## Protein YciE (yciE) in Escherichia coli

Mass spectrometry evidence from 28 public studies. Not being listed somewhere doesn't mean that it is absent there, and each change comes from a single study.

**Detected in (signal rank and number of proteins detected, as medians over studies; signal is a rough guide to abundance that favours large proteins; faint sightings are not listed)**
- cultured cells (Escherichia coli with Escherichia phage hildybeyeler) — #820 of 2400 (1 study)
- biofilm — #880 of 2100 (2 studies, 650 to 1100)
- cultured cells — #950 of 2100 (23 studies, middle half 770 to 1300)

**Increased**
- lon E240K suppressor vs rnpA49 parent, both at 30 C — Escherichia coli K-12 MG1655 cultures — 1.3x (n=2)
- lon E240K suppressor vs rnpA49 parent, both at 40 C — Escherichia coli K-12 MG1655 cultures — 1.4x (n=2)
- 5x rnpA49 amplification vs rnpA49 parent, both at 30 C — Escherichia coli K-12 MG1655 cultures — 1.7x (n=2)
- 5x rnpA49 amplification vs rnpA49 parent, both at 40 C — Escherichia coli K-12 MG1655 cultures — 1.7x (n=2)
- argR deletion vs wild type, both in glucose — Escherichia coli BW25113 cells grown in M9 minimal medium — 2x (n=3)
- strain LY177 vs strain BW25113, both in glucose — Escherichia coli cells grown in M9 minimal medium — 1.6x (n=3)
- Resc4 expression vs natural metC expression — soluble fraction of E. coli delta metC cells grown in minimal medium to stationary phase — 1.5x (n=3)

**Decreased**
- 90 min outgrowth vs stationary phase (0 min) — Escherichia coli K-12 cells growing in LB — 2.6x (n=2)
- nitroxoline-resistant mutant M7 vs wild type — Escherichia coli ATCC 25922 grown to early stationary phase in Mueller-Hinton broth — 2.5x (n=4)
- glucose plus casamino acids vs glucose only, strain LY177 — Escherichia coli cells grown in M9 minimal medium — 2.5x (n=3)